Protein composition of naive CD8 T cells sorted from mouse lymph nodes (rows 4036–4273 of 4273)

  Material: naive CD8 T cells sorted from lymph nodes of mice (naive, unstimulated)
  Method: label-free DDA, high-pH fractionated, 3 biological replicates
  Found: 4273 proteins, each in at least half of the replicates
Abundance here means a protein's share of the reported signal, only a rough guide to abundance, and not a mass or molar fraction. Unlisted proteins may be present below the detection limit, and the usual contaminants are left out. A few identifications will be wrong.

Tcf20 [Q9EPQ8]: 3.5 ppm; Slc25a45 [Q8CFJ7]: 3.5 ppm; Cog5 [Q8C0L8]: 3.5 ppm; Praf2 [Q9JIG8]: 3.5 ppm; Trim27 [Q62158]: 3.5 ppm; Gipc1 [Q9Z0G0]: 3.5 ppm; Znf280c [Q6P3Y5]: 3.5 ppm; Deaf1 [Q9Z1T5]: 3.5 ppm; Mtmr6 [Q8VE11]: 3.5 ppm; Sel1l [Q9Z2G6]: 3.5 ppm; Agpat5 [Q9D1E8]: 3.4 ppm; Cfap298 [Q8BL95]: 3.4 ppm; Tmem175 [Q9CXY1]: 3.4 ppm; Soat1 [Q61263]: 3.4 ppm.
Il6ra [P22272]: 3.4 ppm; Gnpnat1 [Q9JK38]: 3.4 ppm; Prmt7 [Q922X9]: 3.4 ppm; Phf20l1 [Q8CCJ9]: 3.4 ppm; Clk1 [P22518]: 3.4 ppm; Foxj3 [Q8BUR3]: 3.4 ppm; Mlf2 [Q99KX1]: 3.4 ppm; Dars2 [Q8BIP0]: 3.4 ppm; Ppm1d [Q9QZ67]: 3.4 ppm; Diaph2 [O70566]: 3.3 ppm; Sgk3 [Q9ERE3]: 3.3 ppm; Rapgef4 [Q9EQZ6]: 3.3 ppm; Rad17 [Q6NXW6]: 3.3 ppm; Ddx28 [Q9CWT6]: 3.3 ppm.
Mrps2 [Q924T2]: 3.3 ppm; Traf1 [P39428]: 3.3 ppm; Mrpl28 [Q9D1B9]: 3.3 ppm; Txnip [Q8BG60]: 3.3 ppm; Chp1 [P61022]: 3.3 ppm; Ccdc15 [Q8C9M2]: 3.3 ppm; Sema4b [Q62179]: 3.3 ppm; Coil [Q5SU73]: 3.2 ppm; Parl [Q5XJY4]: 3.2 ppm; Med20 [Q9R0X0]: 3.2 ppm; Rabgap1l [A6H6A9]: 3.2 ppm; Kyat3 [Q71RI9]: 3.2 ppm; Vma22 [Q8VE99]: 3.2 ppm; Orc4 [O88708]: 3.2 ppm.
Agpat4 [Q8K4X7]: 3.2 ppm; Anapc7 [Q9WVM3]: 3.2 ppm; Trip11 [E9Q512]: 3.1 ppm; Trmt1 [Q3TX08]: 3.1 ppm; Sharpin [Q91WA6]: 3.1 ppm; Tom1 [O88746]: 3.1 ppm; Ahdc1 [Q6PAL7]: 3.1 ppm; Rabggtb [P53612]: 3.1 ppm; Inpp4a [Q9EPW0]: 3.1 ppm; Tyk2 [Q9R117]: 3.1 ppm; Rab28 [Q99KL7]: 3.1 ppm; Matk [P41242]: 3.1 ppm; Ptdss1 [Q99LH2]: 3.1 ppm; Sinhcaf [Q8C8M1]: 3 ppm.
Gpr180 [Q8BPS4]: 3 ppm; Maip1 [Q8BHE8]: 3 ppm; Serf2 [P84102]: 3 ppm; C1galt1c1 [Q9JMG2]: 3 ppm; Pbxip1 [Q3TVI8]: 3 ppm; Map3k2 [Q61083]: 3 ppm; Mgat2 [Q921V5]: 3 ppm; Ccdc167 [Q9D162]: 3 ppm; Timm23 [Q9WTQ8]: 2.9 ppm; Mafk [Q61827]: 2.9 ppm; Ilrun [Q3TT38]: 2.9 ppm; Sirt6 [P59941]: 2.9 ppm; Micos13 [Q8R404]: 2.9 ppm; Ube2f [Q9CY34]: 2.9 ppm.
Ino80e [D3Z3H0]: 2.9 ppm; Rpusd4 [Q9CWX4]: 2.9 ppm; Esco1 [Q69Z69]: 2.9 ppm; Psme4 [Q5SSW2]: 2.9 ppm; Rad18 [Q9QXK2]: 2.9 ppm; Cnn3 [Q9DAW9]: 2.9 ppm; Plekha5 [E9Q6H8]: 2.9 ppm; Tmc8 [Q7TN58]: 2.9 ppm; Prkag2 [Q91WG5]: 2.8 ppm; Rnf123 [Q5XPI3]: 2.8 ppm; Actr6 [Q9D864]: 2.8 ppm; Dpp7 [Q9ET22]: 2.8 ppm; Crebrf [Q8CDG5]: 2.8 ppm; Cant1 [Q8VCF1]: 2.8 ppm.
Nudt9 [Q8BVU5]: 2.8 ppm; Cd55 [Q61475]: 2.8 ppm; Znf32 [Q80V23]: 2.8 ppm; Crybg1 [A0A0G2JG52]: 2.8 ppm; Supt20h [Q7TT00]: 2.8 ppm; T-cell receptor beta chain V region C5 (P04213): 2.8 ppm; Fbxo28 [Q8BIG4]: 2.7 ppm; Elp6 [Q8BK75]: 2.7 ppm; Sh3pxd2a [O89032]: 2.7 ppm; Slc30a7 [Q9JKN1]: 2.7 ppm; Cnpy3 [Q9DAU1]: 2.7 ppm; Lonp2 [Q9DBN5]: 2.7 ppm; Aftph [Q80WT5]: 2.7 ppm; Sit1 [Q8C503]: 2.7 ppm.
Commd4 [Q9CQ02]: 2.7 ppm; Tbc1d10b [Q8BHL3]: 2.7 ppm; Cep95 [Q8BVV7]: 2.7 ppm; Btla [Q7TSA3]: 2.6 ppm; Polr2m [Q6P6I6]: 2.6 ppm; Dst [Q91ZU6]: 2.6 ppm; Ypel5 [P62700]: 2.6 ppm; Os9 [Q8K2C7]: 2.6 ppm; Smarcad1 [Q04692]: 2.6 ppm; Znf524 [Q9D0B1]: 2.6 ppm; Stx17 [Q9D0I4]: 2.6 ppm; Ergic2 [Q9CR89]: 2.6 ppm; Jmjd1c [Q69ZK6]: 2.6 ppm; Vps13d [B1ART1]: 2.5 ppm.
Ubash3b [Q8BGG7]: 2.5 ppm; Dipk1a [Q9D6I7]: 2.5 ppm; Usp22 [Q5DU02]: 2.5 ppm; Glmn [Q8BZM1]: 2.5 ppm; Khnyn [Q80U38]: 2.5 ppm; Atg2a [Q6P4T0]: 2.4 ppm; Stam [P70297]: 2.4 ppm; Eif2ak2 [Q03963]: 2.4 ppm; Rbfa [Q6P3B9]: 2.4 ppm; Mrtfa [Q8K4J6]: 2.4 ppm; Pias4 [Q9JM05]: 2.4 ppm; S1pr4 [Q9Z0L1]: 2.4 ppm; Cnot9 [Q9JKY0]: 2.4 ppm; Cdkn1b [P46414]: 2.4 ppm.
Rab33b [O35963]: 2.4 ppm; Appl2 [Q8K3G9]: 2.4 ppm; Smpdl3a [P70158]: 2.3 ppm; Rnaset2b/Rnaset2a [C0HKG6]: 2.3 ppm; Jarid2 [Q62315]: 2.3 ppm; Gsto1 [O09131]: 2.3 ppm; Eif4e3 [Q9DBB5]: 2.3 ppm; Rmdn1 [Q9DCV4]: 2.3 ppm; Pbx2 [O35984]: 2.3 ppm; Mrpl46 [Q9EQI8]: 2.3 ppm; Ttc39b [Q8BYY4]: 2.3 ppm; Tspyl1 [O88852]: 2.3 ppm; Gimap6 [Q8K349]: 2.3 ppm; Dynlrb1 [P62627]: 2.3 ppm.
Zfp36l2 [P23949]: 2.3 ppm; Epc2 [Q8C0I4]: 2.2 ppm; Tor1b [Q9ER41]: 2.2 ppm; Fastkd5 [Q7TMV3]: 2.2 ppm; Smg5 [Q6ZPY2]: 2.2 ppm; Hemk2 [Q6SKR2]: 2.2 ppm; Rbm45 [Q8BHN5]: 2.2 ppm; Mrpl11 [Q9CQF0]: 2.2 ppm; Alg12 [Q8VDB2]: 2.2 ppm; Braf [P28028]: 2.2 ppm; Tnrc6b [Q8BKI2]: 2.2 ppm; Marchf5 [Q3KNM2]: 2.2 ppm; Taf1b [P97358]: 2.1 ppm; Tgfbrap1 [Q3UR70]: 2.1 ppm.
Nufip2 [Q5F2E7]: 2.1 ppm; Niban1 [Q3UW53]: 2.1 ppm; Slc9a6 [A1L3P4]: 2.1 ppm; Mospd2 [Q9CWP6]: 2.1 ppm; Haus3 [Q8QZX2]: 2.1 ppm; Hscb [Q8K3A0]: 2.1 ppm; Atxn3 [Q9CVD2]: 2.1 ppm; Ralgapa2 [A3KGS3]: 2.1 ppm; Dpy19l3 [Q71B07]: 2.1 ppm; Atr [Q9JKK8]: 2.1 ppm; Rab22a [P35285]: 2 ppm; Ifnar2 [O35664]: 2 ppm; Rnasel [Q05921]: 2 ppm; Ptpre [P49446]: 2 ppm.
Tcp11l2 [Q8K1H7]: 2 ppm; Znf335 [A2A5K6]: 2 ppm; Marf1 [Q8BJ34]: 2 ppm; R3hdm1 [E9Q9Q2]: 2 ppm; Tinf2 [Q9QXG9]: 2 ppm; Snrnp35 [Q9D384]: 1.9 ppm; Ckb [Q04447]: 1.9 ppm; Scml4 [Q80VG1]: 1.9 ppm; Ifngr1 [P15261]: 1.9 ppm; Znf106 [O88466]: 1.9 ppm; Tnk2 [O54967]: 1.9 ppm; Smurf2 [A2A5Z6]: 1.9 ppm; Slc25a17 [O70579]: 1.9 ppm; Lpp [Q8BFW7]: 1.9 ppm.
Med6 [Q921D4]: 1.8 ppm; Ctdnep1 [Q3TP92]: 1.8 ppm; Dstn [Q9R0P5]: 1.8 ppm; Klhl9 [Q6ZPT1]: 1.8 ppm; Agpat2 [Q8K3K7]: 1.8 ppm; Maf1 [Q9D0U6]: 1.8 ppm; Dctn5 [Q9QZB9]: 1.8 ppm; Hax1 [O35387]: 1.8 ppm; Zfpl1 [Q9DB43]: 1.8 ppm; Oxnad1 [Q8VE38]: 1.8 ppm; Hibadh [Q99L13]: 1.7 ppm; Egr1 [P08046]: 1.7 ppm; Sec24d [Q6NXL1]: 1.7 ppm; Rasgrp1 [Q9Z1S3]: 1.7 ppm.
Ube2g1 [P62254]: 1.7 ppm; Mfsd6 [Q8CBH5]: 1.7 ppm; Zfp41 [Q02526]: 1.7 ppm; Pisd [Q8BSF4]: 1.6 ppm; Bckdha [P50136]: 1.6 ppm; Dapp1 [Q9QXT1]: 1.6 ppm; Glyctk [Q8QZY2]: 1.6 ppm; Pecr [Q99MZ7]: 1.6 ppm; Pdcd5 [P56812]: 1.6 ppm; Il2rb [P16297]: 1.6 ppm; Orc5 [Q9WUV0]: 1.6 ppm; Kdelr1/Kdelr2 [Q99JH8]: 1.6 ppm; Dip2b [Q3UH60]: 1.6 ppm; Man1b1 [A2AJ15]: 1.5 ppm.
Zfyve1 [Q810J8]: 1.5 ppm; Mblac2 [Q8BL86]: 1.5 ppm; Sgta [Q8BJU0]: 1.5 ppm; Gpat4 [Q8K2C8]: 1.5 ppm; Gba2 [Q69ZF3]: 1.4 ppm; Alg1 [Q921Q3]: 1.4 ppm; Usp38 [Q8BW70]: 1.4 ppm; Dnaaf5 [B9EJR8]: 1.4 ppm; Hs2st1 [Q8R3H7]: 1.4 ppm; Slc12a6 [Q924N4]: 1.4 ppm; Trim11 [Q99PQ2]: 1.3 ppm; Hdac6 [Q9Z2V5]: 1.3 ppm; Ice1 [E9Q286]: 1.3 ppm; Abcc1 [O35379]: 1.3 ppm.
Casp7 [P97864]: 1.2 ppm; Serpina1d [Q00897]: 1.2 ppm; Ptpn9 [O35239]: 1.2 ppm; Stard3nl [Q9DCI3]: 1.2 ppm; Tmf1 [B9EKI3]: 1.2 ppm; Plscr3 [Q9JIZ9]: 1.2 ppm; Extl3 [Q9WVL6]: 1.1 ppm; Cog7 [Q3UM29]: 1.1 ppm; Prdm15 [E9Q8T2]: 1 ppm; Tmem134 [Q8R0J4]: 0.97 ppm; Cdc27 [A2A6Q5]: 0.92 ppm; Adcy3 [Q8VHH7]: 0.71 ppm; Slc44a1 [Q6X893]: 0.62 ppm; Pik3r5 [Q5SW28]: 0.48 ppm.